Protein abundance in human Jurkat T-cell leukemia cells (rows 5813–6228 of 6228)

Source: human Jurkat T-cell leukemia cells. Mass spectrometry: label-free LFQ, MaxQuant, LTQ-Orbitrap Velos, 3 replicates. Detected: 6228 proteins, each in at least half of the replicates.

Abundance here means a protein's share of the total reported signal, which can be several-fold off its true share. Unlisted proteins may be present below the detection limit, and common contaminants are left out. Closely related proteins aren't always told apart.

rank,gene_name,protein,share (ppm),found_in
5813,MTMR10,Myotubularin-related protein 10,3.2,2/3
5814,SETX,Probable helicase senataxin,3.2,3/3
5815,PDCD2,Programmed cell death protein 2,3.2,2/3
5816,PPP1R21,Protein phosphatase 1 regulatory subunit 21,3.2,3/3
5817,AUH,"Methylglutaconyl-CoA hydratase, mitochondrial",3.2,3/3
5818,KLHL18,Kelch-like protein 18,3.2,2/3
5819,MPDZ,Multiple PDZ domain protein,3.2,2/3
5820,ZNF292,Zinc finger protein 292,3.1,2/3
5821,CPNE2,Copine-2,3.1,3/3
5822,NCAM1,Neural cell adhesion molecule 1,3.1,3/3
5823,SGSH,N-sulphoglucosamine sulphohydrolase,3.1,2/3
5824,PI4KB,Phosphatidylinositol 4-kinase beta,3.1,2/3
5825,IMPACT,Protein IMPACT,3.1,3/3
5826,CD55,Complement decay-accelerating factor,3.1,3/3
5827,MT-ND5,NADH-ubiquinone oxidoreductase chain 5,3.1,3/3
5828,IFT122,Intraflagellar transport protein 122 homolog,3.1,2/3
5829,SECISBP2L,Selenocysteine insertion sequence-binding protein 2-like,3.1,2/3
5830,PTPMT1,Phosphatidylglycerophosphatase and protein-tyrosine phosphatase 1,3.1,3/3
5831,FUOM,Fucose mutarotase,3.1,2/3
5832,OFD1,Centriole and centriolar satellite protein OFD1,3.1,2/3
5833,SNX33,Sorting nexin-33,3.1,3/3
5834,ALS2,Alsin,3.1,3/3
5835,VWA5A,von Willebrand factor A domain-containing protein 5A,3,3/3
5836,CDCA7,Cell division cycle-associated protein 7,3,2/3
5837,TXNL4B,Thioredoxin-like protein 4B,3,3/3
5838,FHIT,Bis(5'-adenosyl)-triphosphatase,3,3/3
5839,CACNA2D1,Voltage-dependent calcium channel subunit alpha-2/delta-1,3,3/3
5840,FCGRT,IgG receptor FcRn large subunit p51,3,3/3
5841,MTCL2,Microtubule cross-linking factor 2,3,3/3
5842,SSX2IP,Afadin- and alpha-actinin-binding protein,3,3/3
5843,CACUL1,CDK2-associated and cullin domain-containing protein 1,3,2/3
5844,NCDN,Neurochondrin,3,3/3
5845,AMPH,Amphiphysin,3,3/3
5846,PKLR,Pyruvate kinase PKLR,3,2/3
5847,CENPX,Centromere protein X,3,2/3
5848,FKBP14,Peptidyl-prolyl cis-trans isomerase FKBP14,2.9,3/3
5849,LIMCH1,LIM and calponin homology domains-containing protein 1,2.9,3/3
5850,MRPL27,Large ribosomal subunit protein bL27m,2.9,3/3
5851,ASB6,Ankyrin repeat and SOCS box protein 6,2.9,3/3
5852,DBF4,Protein DBF4 homolog A,2.9,2/3
5853,CDC42BPG,Serine/threonine-protein kinase MRCK gamma,2.9,3/3
5854,IFIT3,Interferon-induced protein with tetratricopeptide repeats 3,2.9,2/3
5855,ST3GAL1,"CMP-N-acetylneuraminate-beta-galactosamide-alpha-2,3-sialyltransferase 1",2.9,2/3
5856,FAIM,Fas apoptotic inhibitory molecule 1,2.9,2/3
5857,SPPL2A,Signal peptide peptidase-like 2A,2.9,2/3
5858,SH3D19,SH3 domain-containing protein 19,2.9,2/3
5859,NUDT16,U8 snoRNA-decapping enzyme,2.9,3/3
5860,PRDM10,PR domain zinc finger protein 10,2.9,3/3
5861,GRAMD1A,Protein Aster-A,2.8,3/3
5862,FHIP1B,FHF complex subunit HOOK-interacting protein 1B,2.8,2/3
5863,CHDH,"Choline dehydrogenase, mitochondrial",2.8,2/3
5864,LENG1,Leukocyte receptor cluster member 1,2.8,2/3
5865,C8orf33,UPF0488 protein C8orf33,2.8,2/3
5866,TADA1,Transcriptional adapter 1,2.8,2/3
5867,GSTM4,Glutathione S-transferase Mu 4,2.8,3/3
5868,ZSWIM8,Zinc finger SWIM domain-containing protein 8,2.8,3/3
5869,AP1S2,AP-1 complex subunit sigma-2,2.8,2/3
5870,GEMIN2,Gem-associated protein 2,2.8,3/3
5871,MNT,Max-binding protein MNT,2.8,3/3
5872,ELP6,Elongator complex protein 6,2.8,2/3
5873,ARPP19,cAMP-regulated phosphoprotein 19,2.8,3/3
5874,LAMB2,Laminin subunit beta-2,2.8,3/3
5875,IKZF3,Zinc finger protein Aiolos,2.8,2/3
5876,GTPBP6,Putative GTP-binding protein 6,2.8,3/3
5877,SLC9A7,Sodium/hydrogen exchanger 7,2.8,2/3
5878,PLEKHA5,Pleckstrin homology domain-containing family A member 5,2.8,3/3
5879,POLR3G,DNA-directed RNA polymerase III subunit RPC7,2.8,3/3
5880,XXYLT1,Xyloside xylosyltransferase 1,2.8,3/3
5881,CAMK1,Calcium/calmodulin-dependent protein kinase type 1,2.8,3/3
5882,UBA52,Ubiquitin-ribosomal protein eL40 fusion protein,2.7,2/3
5883,LIMD1,LIM domain-containing protein 1,2.7,2/3
5884,BBX,HMG box transcription factor BBX,2.7,2/3
5885,TMEM223,Transmembrane protein 223,2.7,2/3
5886,FLCN,Folliculin,2.7,3/3
5887,PKP4,Plakophilin-4,2.7,2/3
5888,KIAA1217,Sickle tail protein homolog,2.7,2/3
5889,AFAP1,Actin filament-associated protein 1,2.7,3/3
5890,GPCPD1,Glycerophosphocholine phosphodiesterase GPCPD1,2.7,2/3
5891,CPNE8,Copine-8,2.7,3/3
5892,NUBP1,Cytosolic Fe-S cluster assembly factor NUBP1,2.7,3/3
5893,ITPKC,Inositol-trisphosphate 3-kinase C,2.7,3/3
5894,SMAD3,Mothers against decapentaplegic homolog 3,2.7,3/3
5895,KIAA0319L,Dyslexia-associated protein KIAA0319-like protein,2.7,2/3
5896,KANK2,KN motif and ankyrin repeat domain-containing protein 2,2.7,3/3
5897,MPHOSPH9,M-phase phosphoprotein 9,2.7,2/3
5898,PRRC2B,Protein PRRC2B,2.6,3/3
5899,GOLGA7,Golgin subfamily A member 7,2.6,2/3
5900,SECISBP2,Selenocysteine insertion sequence-binding protein 2,2.6,3/3
5901,EHMT1,Histone-lysine N-methyltransferase EHMT1,2.6,3/3
5902,PIGX,"GPI alpha-1,4-mannosyltransferase I, stabilizing subunit",2.6,3/3
5903,TULP3,Tubby-related protein 3,2.6,2/3
5904,FMNL2,Formin-like protein 2,2.6,3/3
5905,MED21,Mediator of RNA polymerase II transcription subunit 21,2.6,2/3
5906,RBM20,RNA-binding protein 20,2.6,2/3
5907,POLR3K,DNA-directed RNA polymerase III subunit RPC10,2.6,2/3
5908,SLC16A3,Monocarboxylate transporter 4,2.6,3/3
5909,CNTNAP1,Contactin-associated protein 1,2.6,2/3
5910,NHSL3,NHS-like protein 3,2.6,2/3
5911,ZNF428,Zinc finger protein 428,2.6,2/3
5912,ANK2,Ankyrin-2,2.6,3/3
5913,GDF15,Growth/differentiation factor 15,2.6,3/3
5914,AFTPH,Aftiphilin,2.6,2/3
5915,FARP2,"FERM, ARHGEF and pleckstrin domain-containing protein 2",2.6,3/3
5916,NADK,NAD kinase,2.6,2/3
5917,NR3C1,Glucocorticoid receptor,2.5,2/3
5918,KCTD3,BTB/POZ domain-containing protein KCTD3,2.5,2/3
5919,SLC37A1,Glucose-6-phosphate exchanger SLC37A1,2.5,2/3
5920,ZNF579,Zinc finger protein 579,2.5,3/3
5921,DCAF5,DDB1- and CUL4-associated factor 5,2.5,3/3
5922,MAPDA,N6-Methyl-AMP deaminase,2.5,2/3
5923,XYLT2,Xylosyltransferase 2,2.5,2/3
5924,ZFP36L2,mRNA decay activator protein ZFP36L2,2.5,3/3
5925,TRMT13,tRNA:m(4)X modification enzyme TRM13 homolog,2.5,3/3
5926,SLC25A15,Mitochondrial ornithine transporter 1,2.5,3/3
5927,CARD19,Caspase recruitment domain-containing protein 19,2.5,2/3
5928,ZNF574,Zinc finger protein 574,2.5,3/3
5929,IFIH1,Interferon-induced helicase C domain-containing protein 1,2.5,3/3
5930,AGPAT4,1-acyl-sn-glycerol-3-phosphate acyltransferase delta,2.5,2/3
5931,TYK2,Non-receptor tyrosine-protein kinase TYK2,2.5,2/3
5932,SDE2,Splicing regulator SDE2,2.5,2/3
5933,CD63,CD63 antigen,2.5,3/3
5934,IQSEC1,IQ motif and SEC7 domain-containing protein 1,2.5,2/3
5935,ENTPD5,Nucleoside diphosphate phosphatase ENTPD5,2.4,3/3
5936,PHLDB1,Pleckstrin homology-like domain family B member 1,2.4,2/3
5937,SNX15,Sorting nexin-15,2.4,3/3
5938,QSOX1,Sulfhydryl oxidase 1,2.4,2/3
5939,MAN2A2,Alpha-mannosidase 2x,2.4,2/3
5940,CNPY4,Protein canopy homolog 4,2.4,2/3
5941,SPDL1,Protein Spindly,2.4,2/3
5942,ADAM17,Disintegrin and metalloproteinase domain-containing protein 17,2.4,3/3
5943,SLC26A6,Solute carrier family 26 member 6,2.4,2/3
5944,MGAT1,"Alpha-1,3-mannosyl-glycoprotein 2-beta-N-acetylglucosaminyltransferase",2.4,2/3
5945,BOLA3,BolA-like protein 3,2.4,2/3
5946,RHBDF2,Inactive rhomboid protein 2,2.4,3/3
5947,IFRD1,Interferon-related developmental regulator 1,2.4,2/3
5948,SLC38A1,Sodium-coupled neutral amino acid symporter 1,2.4,3/3
5949,FTCD,Formimidoyltransferase-cyclodeaminase,2.4,3/3
5950,MX1,Interferon-induced GTP-binding protein Mx1,2.4,3/3
5951,BTN2A1,Butyrophilin subfamily 2 member A1,2.4,2/3
5952,PLPP1,Phospholipid phosphatase 1,2.4,2/3
5953,YY2,Transcription factor YY2,2.4,2/3
5954,USP54,Ubiquitin carboxyl-terminal hydrolase 54,2.4,2/3
5955,TFAP2A,Transcription factor AP-2-alpha,2.4,3/3
5956,TAF1C,TATA box-binding protein-associated factor RNA polymerase I subunit C,2.4,2/3
5957,WDCP,WD repeat and coiled-coil-containing protein,2.4,2/3
5958,ARPIN,Arpin,2.4,2/3
5959,CPEB4,Cytoplasmic polyadenylation element-binding protein 4,2.4,3/3
5960,DENND1A,DENN domain-containing protein 1A,2.4,3/3
5961,CREB1,Cyclic AMP-responsive element-binding protein 1,2.4,2/3
5962,ITGA11,Integrin alpha-11,2.4,2/3
5963,TAB3,TGF-beta-activated kinase 1 and MAP3K7-binding protein 3,2.4,2/3
5964,MTERF4,"Transcription termination factor 4, mitochondrial",2.3,2/3
5965,ARHGEF40,Rho guanine nucleotide exchange factor 40,2.3,2/3
5966,FGL1,Fibrinogen-like protein 1,2.3,2/3
5967,MELTF,Melanotransferrin,2.3,3/3
5968,MED13,Mediator of RNA polymerase II transcription subunit 13,2.3,2/3
5969,POLR2C,DNA-directed RNA polymerase II subunit RPB3,2.3,2/3
5970,IFI30,Gamma-interferon-inducible lysosomal thiol reductase,2.3,3/3
5971,ALKBH1,Nucleic acid dioxygenase ALKBH1,2.3,3/3
5972,QSER1,Glutamine and serine-rich protein 1,2.3,3/3
5973,CDC34,Ubiquitin-conjugating enzyme E2 R1,2.3,3/3
5974,PPFIBP2,Liprin-beta-2,2.3,3/3
5975,Q6ZNF7,"cDNA FLJ16146 fis, clone BRAMY2040159, highly similar to Homo sapiens MRIP-1 mRNA",2.3,3/3
5976,RETSAT,"All-trans-retinol 13,14-reductase",2.3,3/3
5977,SARM1,NAD(+) hydrolase SARM1,2.3,3/3
5978,FANCA,Fanconi anemia group A protein,2.3,3/3
5979,NIPA1,Magnesium transporter NIPA1,2.2,2/3
5980,SLC39A10,Zinc transporter ZIP10,2.2,2/3
5981,TSSC4,U5 small nuclear ribonucleoprotein TSSC4,2.2,2/3
5982,NAA38,"N-alpha-acetyltransferase 38, NatC auxiliary subunit",2.2,2/3
5983,PRMT6,Protein arginine N-methyltransferase 6,2.2,3/3
5984,RGN,Regucalcin,2.2,2/3
5985,NEU1,Sialidase-1,2.2,3/3
5986,ZDHHC17,Palmitoyltransferase ZDHHC17,2.2,3/3
5987,WDR35,WD repeat-containing protein 35,2.2,2/3
5988,HYCC1,Hyccin,2.2,2/3
5989,PEX6,Peroxisomal ATPase PEX6,2.2,2/3
5990,FBXW8,F-box/WD repeat-containing protein 8,2.2,2/3
5991,ASPM,Abnormal spindle-like microcephaly-associated protein,2.2,3/3
5992,AKT3,RAC-gamma serine/threonine-protein kinase,2.2,3/3
5993,CCDC138,Coiled-coil domain-containing protein 138,2.2,2/3
5994,METTL6,tRNA N(3)-cytidine methyltransferase METTL6,2.2,2/3
5995,PRKG1,cGMP-dependent protein kinase 1,2.2,2/3
5996,FAM133B,Protein FAM133B,2.2,3/3
5997,ADSS1,Adenylosuccinate synthetase isozyme 1,2.2,2/3
5998,ZNF609,Zinc finger protein 609,2.2,3/3
5999,CCDC106,Coiled-coil domain-containing protein 106,2.2,2/3
6000,PPCDC,Phosphopantothenoylcysteine decarboxylase,2.1,2/3
6001,NOL3,Nucleolar protein 3,2.1,2/3
6002,JMY,Junction-mediating and -regulatory protein,2.1,3/3
6003,RANGRF,Ran guanine nucleotide release factor,2.1,2/3
6004,KIRREL1,Kin of IRRE-like protein 1,2.1,2/3
6005,AS3MT,Arsenite methyltransferase,2.1,3/3
6006,METTL8,"tRNA N(3)-cytidine methyltransferase METTL8, mitochondrial",2.1,3/3
6007,ABTB3,Ankyrin repeat- and BTB/POZ domain-containing protein 3,2.1,2/3
6008,AMBRA1,Activating molecule in BECN1-regulated autophagy protein 1,2.1,2/3
6009,CHCHD1,Small ribosomal subunit protein mS37,2.1,2/3
6010,APOL2,Apolipoprotein L2,2.1,2/3
6011,ZNF277,Zinc finger protein 277,2.1,2/3
6012,KXD1,KxDL motif-containing protein 1,2.1,2/3
6013,COMMD1,COMM domain-containing protein 1,2.1,2/3
6014,PKD2,Polycystin-2,2,3/3
6015,CLDN3,Claudin-3,2,2/3
6016,TSPO,Translocator protein,2,2/3
6017,CD58,Lymphocyte function-associated antigen 3,2,3/3
6018,MRPL33,Large ribosomal subunit protein bL33m,2,3/3
6019,ITGA1,Integrin alpha-1,2,3/3
6020,GM2A,Ganglioside GM2 activator,2,3/3
6021,ZNF644,Zinc finger protein 644,2,3/3
6022,CCND3,G1/S-specific cyclin-D3,2,2/3
6023,CAMSAP2,Calmodulin-regulated spectrin-associated protein 2,2,3/3
6024,PLXNB1,Plexin-B1,2,2/3
6025,SMPD1,Sphingomyelin phosphodiesterase,2,3/3
6026,INO80,Chromatin-remodeling ATPase INO80,2,2/3
6027,BMP2K,BMP-2-inducible protein kinase,2,3/3
6028,GGCX,Vitamin K-dependent gamma-carboxylase,2,2/3
6029,PPP1R13L,RelA-associated inhibitor,2,3/3
6030,UEVLD,Ubiquitin-conjugating enzyme E2 variant 3,2,2/3
6031,CLU,Clusterin,2,3/3
6032,TTC28,Tetratricopeptide repeat protein 28,2,3/3
6033,SMG9,Nonsense-mediated mRNA decay factor SMG9,1.9,3/3
6034,ITM2C,Integral membrane protein 2C,1.9,3/3
6035,FBXL6,F-box/LRR-repeat protein 6,1.9,2/3
6036,AGRN,Agrin,1.9,2/3
6037,GULP1,PTB domain-containing engulfment adapter protein 1,1.9,2/3
6038,TMPPE,Transmembrane protein with metallophosphoesterase domain,1.9,2/3
6039,MUS81,Structure-specific endonuclease subunit MUS81,1.9,2/3
6040,MED29,Mediator of RNA polymerase II transcription subunit 29,1.9,2/3
6041,EIF2AK3,Eukaryotic translation initiation factor 2-alpha kinase 3,1.9,2/3
6042,PDSS1,All trans-polyprenyl-diphosphate synthase PDSS1,1.9,3/3
6043,INPP1,Inositol polyphosphate 1-phosphatase,1.9,2/3
6044,EPHB2,Ephrin type-B receptor 2,1.9,2/3
6045,ZFAND2B,AN1-type zinc finger protein 2B,1.9,3/3
6046,PFKFB4,"6-phosphofructo-2-kinase/fructose-2,6-bisphosphatase 4",1.8,2/3
6047,MROH1,Maestro heat-like repeat-containing protein family member 1,1.8,3/3
6048,L3MBTL3,Lethal(3)malignant brain tumor-like protein 3,1.8,3/3
6049,GATAD1,GATA zinc finger domain-containing protein 1,1.8,2/3
6050,SDHAF2,"Succinate dehydrogenase assembly factor 2, mitochondrial",1.8,2/3
6051,PRKAB2,5'-AMP-activated protein kinase subunit beta-2,1.8,3/3
6052,MAP7,Ensconsin,1.8,3/3
6053,L3HYPDH,Trans-3-hydroxy-L-proline dehydratase,1.8,3/3
6054,ZC3H6,Zinc finger CCCH domain-containing protein 6,1.8,2/3
6055,SPRYD7,SPRY domain-containing protein 7,1.8,3/3
6056,DENND4B,DENN domain-containing protein 4B,1.8,3/3
6057,MAGED4,Melanoma-associated antigen D4,1.8,2/3
6058,PDE3B,"cGMP-inhibited 3',5'-cyclic phosphodiesterase 3B",1.8,3/3
6059,DGKH,Diacylglycerol kinase eta,1.8,2/3
6060,SAV1,Protein salvador homolog 1,1.7,2/3
6061,ABCD4,Lysosomal cobalamin transporter ABCD4,1.7,3/3
6062,TMT1B,Thiol S-methyltransferase TMT1B,1.7,2/3
6063,ZNF655,Zinc finger protein 655,1.7,2/3
6064,MXRA7,Matrix-remodeling-associated protein 7,1.7,3/3
6065,INO80C,INO80 complex subunit C,1.7,2/3
6066,SCO2,"Protein SCO2 homolog, mitochondrial",1.7,2/3
6067,LIPE,Hormone-sensitive lipase,1.7,2/3
6068,DIP2A,Disco-interacting protein 2 homolog A,1.7,2/3
6069,IMPA2,Inositol monophosphatase 2,1.7,2/3
6070,RABAC1,Prenylated Rab acceptor protein 1,1.7,2/3
6071,RDH10,Retinol dehydrogenase 10,1.7,2/3
6072,KLHL11,Kelch-like protein 11,1.7,2/3
6073,ALKBH6,Probable RNA/DNA demethylase ALKBH6,1.7,2/3
6074,SERPINF1,Pigment epithelium-derived factor,1.7,3/3
6075,XRCC3,DNA repair protein XRCC3,1.7,3/3
6076,ARHGAP32,Rho GTPase-activating protein 32,1.7,2/3
6077,CCNYL1,Cyclin-Y-like protein 1,1.7,2/3
6078,LYN,Tyrosine-protein kinase Lyn,1.6,3/3
6079,TMOD1,Tropomodulin-1,1.6,2/3
6080,PLIN4,Perilipin-4,1.6,2/3
6081,COX11,"Cytochrome c oxidase assembly protein COX11, mitochondrial",1.6,2/3
6082,LIMK1,LIM domain kinase 1,1.6,3/3
6083,MT-CO3,Cytochrome c oxidase subunit 3,1.6,2/3
6084,TGOLN2,Trans-Golgi network integral membrane protein 2,1.6,2/3
6085,FREM2,FRAS1-related extracellular matrix protein 2,1.6,2/3
6086,GEN1,Flap endonuclease GEN homolog 1,1.6,2/3
6087,CYHR1,Cysteine and histidine-rich protein 1,1.6,2/3
6088,MTG1,Mitochondrial ribosome-associated GTPase 1,1.6,2/3
6089,EI24,Etoposide-induced protein 2.4 homolog,1.6,2/3
6090,NSUN6,tRNA (cytosine(72)-C(5))-methyltransferase NSUN6,1.6,2/3
6091,HEMK2,Methyltransferase HEMK2,1.6,2/3
6092,LDLRAP1,Low density lipoprotein receptor adapter protein 1,1.6,2/3
6093,GNA12,Guanine nucleotide-binding protein subunit alpha-12,1.6,3/3
6094,ABCG2,Broad substrate specificity ATP-binding cassette transporter ABCG2,1.6,2/3
6095,KIF1C,Kinesin-like protein KIF1C,1.6,3/3
6096,KIAA0930,Uncharacterized protein KIAA0930,1.6,3/3
6097,BCL9L,B-cell CLL/lymphoma 9-like protein,1.6,2/3
6098,TMT1A,Thiol S-methyltransferase TMT1A,1.6,3/3
6099,VAMP5,Vesicle-associated membrane protein 5,1.5,2/3
6100,HID1,Protein HID1,1.5,3/3
6101,PLCD3,"1-phosphatidylinositol 4,5-bisphosphate phosphodiesterase delta-3",1.5,2/3
6102,HSCB,Iron-sulfur cluster co-chaperone protein HscB,1.5,2/3
6103,GPAT3,Glycerol-3-phosphate acyltransferase 3,1.5,3/3
6104,BET1,BET1 homolog,1.5,2/3
6105,TMEM165,Putative divalent cation/proton antiporter TMEM165,1.5,2/3
6106,PPP2R5B,Serine/threonine-protein phosphatase 2A 56 kDa regulatory subunit beta isoform,1.5,2/3
6107,LRRC8E,Volume-regulated anion channel subunit LRRC8E,1.5,2/3
6108,NIBAN1,Protein Niban 1,1.5,2/3
6109,ZNF121,Zinc finger protein 121,1.4,2/3
6110,B4GALT7,"Beta-1,4-galactosyltransferase 7",1.4,2/3
6111,BRPF3,Bromodomain and PHD finger-containing protein 3,1.4,2/3
6112,MCAM,Cell surface glycoprotein MUC18,1.4,3/3
6113,FMNL3,Formin-like protein 3,1.4,2/3
6114,WDR19,WD repeat-containing protein 19,1.4,2/3
6115,STRIP2,Striatin-interacting protein 2,1.4,2/3
6116,MOSPD1,Motile sperm domain-containing protein 1,1.4,2/3
6117,SELENOM,Selenoprotein M,1.4,3/3
6118,MMP14,Matrix metalloproteinase-14,1.4,2/3
6119,WDTC1,WD and tetratricopeptide repeats protein 1,1.4,2/3
6120,SHQ1,Protein SHQ1 homolog,1.4,2/3
6121,NGFR,Tumor necrosis factor receptor superfamily member 16,1.4,2/3
6122,NBEA,Neurobeachin,1.3,2/3
6123,SRCIN1,SRC kinase signaling inhibitor 1,1.3,2/3
6124,ATP5IF1,"ATPase inhibitor, mitochondrial",1.3,2/3
6125,KLC3,Kinesin light chain 3,1.3,2/3
6126,PMM1,Phosphomannomutase 1,1.3,2/3
6127,C1GALT1C1,C1GALT1-specific chaperone 1,1.3,2/3
6128,CAB39L,Calcium-binding protein 39-like,1.3,3/3
6129,CHN1,N-chimaerin,1.3,2/3
6130,TWNK,Twinkle mtDNA helicase,1.3,3/3
6131,HOMER2,Homer protein homolog 2,1.3,2/3
6132,GPC3,Glypican-3,1.3,3/3
6133,ALKBH4,Alpha-ketoglutarate-dependent dioxygenase alkB homolog 4,1.3,2/3
6134,A1CF,APOBEC1 complementation factor,1.3,2/3
6135,ESRP2,Epithelial splicing regulatory protein 2,1.3,2/3
6136,BST1,ADP-ribosyl cyclase/cyclic ADP-ribose hydrolase 2,1.3,2/3
6137,NRBP2,Nuclear receptor-binding protein 2,1.3,2/3
6138,IFT70A/IFT70B,Intraflagellar transport protein 70A,1.2,3/3
6139,TCEAL4,Transcription elongation factor A protein-like 4,1.2,2/3
6140,ADAM15,Disintegrin and metalloproteinase domain-containing protein 15,1.2,2/3
6141,SEMA3C,Semaphorin-3C,1.2,2/3
6142,INO80B,INO80 complex subunit B,1.2,2/3
6143,SENP2,Sentrin-specific protease 2,1.2,2/3
6144,PTS,6-pyruvoyl tetrahydrobiopterin synthase,1.2,2/3
6145,PTPRG,Receptor-type tyrosine-protein phosphatase gamma,1.2,2/3
6146,TMEM231,Transmembrane protein 231,1.1,2/3
6147,MFAP3/MFAP3L,Microfibril-associated glycoprotein 3,1.1,2/3
6148,HELZ2,3'-5' exoribonuclease HELZ2,1.1,2/3
6149,MYOM2,Myomesin-2,1.1,2/3
6150,TRIM36,E3 ubiquitin-protein ligase TRIM36,1.1,2/3
6151,PLPP6,Polyisoprenoid diphosphate/phosphate phosphohydrolase PLPP6,1.1,2/3
6152,EMC10,ER membrane protein complex subunit 10,1.1,2/3
6153,DAB2,Disabled homolog 2,1.1,3/3
6154,ZNF768,Zinc finger protein 768,1.1,2/3
6155,CHKA,Choline kinase alpha,1.1,2/3
6156,VPS37A,Vacuolar protein sorting-associated protein 37A,1.1,2/3
6157,NHEJ1,Non-homologous end-joining factor 1,1.1,2/3
6158,CBX6,Chromobox protein homolog 6,1.1,2/3
6159,B4GALT1,"Beta-1,4-galactosyltransferase 1",1.1,2/3
6160,ADO,2-aminoethanethiol dioxygenase,1.1,2/3
6161,NGRN,Neugrin,1.1,2/3
6162,PLEKHA8,Pleckstrin homology domain-containing family A member 8,1.1,2/3
6163,CLN3,Battenin,1.1,3/3
6164,SELENON,Selenoprotein N,1.1,2/3
6165,CCDC186,Coiled-coil domain-containing protein 186,1.1,2/3
6166,PWWP2A,PWWP domain-containing protein 2A,1,2/3
6167,TIMM17A,Mitochondrial import inner membrane translocase subunit Tim17-A,1,2/3
6168,MCF2L,Guanine nucleotide exchange factor DBS,1,2/3
6169,MED25,Mediator of RNA polymerase II transcription subunit 25,1,2/3
6170,RUFY2,RUN and FYVE domain-containing protein 2,1,2/3
6171,DYNC2I2,Cytoplasmic dynein 2 intermediate chain 2,1,2/3
6172,UBN2,Ubinuclein-2,1,2/3
6173,RPUSD3,Mitochondrial mRNA pseudouridine synthase RPUSD3,1,2/3
6174,R3HDM4,R3H domain-containing protein 4,1,2/3
6175,SIPA1L2,Signal-induced proliferation-associated 1-like protein 2,1,2/3
6176,SLC38A5,Sodium-coupled neutral amino acid transporter 5,0.99,2/3
6177,APPL2,DCC-interacting protein 13-beta,0.97,2/3
6178,ATP9A,Probable phospholipid-transporting ATPase IIA,0.97,2/3
6179,SLC35E1,Solute carrier family 35 member E1,0.96,2/3
6180,DHX32,Putative pre-mRNA-splicing factor ATP-dependent RNA helicase DHX32,0.94,2/3
6181,TAFAZZIN,Tafazzin,0.94,2/3
6182,NAV1,Neuron navigator 1,0.94,2/3
6183,RIPK2,Receptor-interacting serine/threonine-protein kinase 2,0.93,2/3
6184,AGFG2,Arf-GAP domain and FG repeat-containing protein 2,0.92,2/3
6185,NHLRC3,NHL repeat-containing protein 3,0.91,2/3
6186,AMACR,Alpha-methylacyl-CoA racemase,0.91,2/3
6187,SESN1,Sestrin-1,0.89,2/3
6188,ARHGAP21,Rho GTPase-activating protein 21,0.89,2/3
6189,EIF2AK1,Eukaryotic translation initiation factor 2-alpha kinase 1,0.88,2/3
6190,CDR2,Cerebellar degeneration-related protein 2,0.87,2/3
6191,TIMP3,Metalloproteinase inhibitor 3,0.87,2/3
6192,TSPAN3,Tetraspanin-3,0.85,2/3
6193,SNAP47,Synaptosomal-associated protein 47,0.83,2/3
6194,BNIP3,BCL2/adenovirus E1B 19 kDa protein-interacting protein 3,0.83,2/3
6195,DENND2B,DENN domain-containing protein 2B,0.82,2/3
6196,SLC43A2,Large neutral amino acids transporter small subunit 4,0.81,2/3
6197,TPST1,Protein-tyrosine sulfotransferase 1,0.8,2/3
6198,PRKD3,Serine/threonine-protein kinase D3,0.8,2/3
6199,PSD3,PH and SEC7 domain-containing protein 3,0.79,2/3
6200,FAM241A,Uncharacterized protein FAM241A,0.77,3/3
6201,YIPF5,Protein YIPF5,0.74,2/3
6202,THEMIS2,Protein THEMIS2,0.73,2/3
6203,PRCC,Proline-rich protein PRCC,0.7,2/3
6204,KCTD9,BTB/POZ domain-containing protein KCTD9,0.68,2/3
6205,HEATR5A,HEAT repeat-containing protein 5A,0.66,2/3
6206,RGS12,Regulator of G-protein signaling 12,0.6,2/3
6207,LZTR1,Leucine-zipper-like transcriptional regulator 1,0.59,2/3
6208,GDA,Guanine deaminase,0.57,3/3
6209,DCUN1D3,DCN1-like protein 3,0.53,2/3
6210,HNF4A,Hepatocyte nuclear factor 4-alpha,0.52,2/3
6211,WHR1,Winged helix repair factor 1,0.52,2/3
6212,DKK3,Dickkopf-related protein 3,0.5,2/3
6213,C4BPA,C4b-binding protein alpha chain,0.5,3/3
6214,FOSL2,Fos-related antigen 2,0.5,2/3
6215,SH3GL2,Endophilin-A1,0.47,3/3
6216,SYTL2,Synaptotagmin-like protein 2,0.47,2/3
6217,MST1R,Macrophage-stimulating protein receptor,0.46,2/3
6218,EFEMP1,EGF-containing fibulin-like extracellular matrix protein 1,0.44,2/3
6219,MYPN,Myopalladin,0.44,3/3
6220,SERPINB5,Serpin B5,0.39,3/3
6221,S100A3,Protein S100-A3,0.39,2/3
6222,WDR13,WD repeat-containing protein 13,0.34,2/3
6223,NFKBIE,NF-kappa-B inhibitor epsilon,0.32,2/3
6224,CUEDC1,CUE domain-containing protein 1,0.32,2/3
6225,SNAPC4,snRNA-activating protein complex subunit 4,0.32,2/3
6226,MMP2,72 kDa type IV collagenase,0.31,2/3
6227,SMUG1,Single-strand selective monofunctional uracil DNA glycosylase,0.25,2/3
6228,LDHC,L-lactate dehydrogenase C chain,0.15,2/3